Homo sapiens FAM160A2, family with sequence similarity 160 member A2 [ENSP00000431773.1]

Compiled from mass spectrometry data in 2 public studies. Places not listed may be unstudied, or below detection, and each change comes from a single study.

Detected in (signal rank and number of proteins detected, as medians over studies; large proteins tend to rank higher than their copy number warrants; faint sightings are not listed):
- K562 cells  no. 5500 of 8100 (1 study)

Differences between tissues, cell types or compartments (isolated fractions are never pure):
- Homo sapiens CD4+ T cells; nucleus vs cytosol, resting cells: 3.7× lower (n=3)
- Homo sapiens CD4+ T cells; membrane/organelle fraction vs cytosol, resting cells: 2.1× lower (n=3)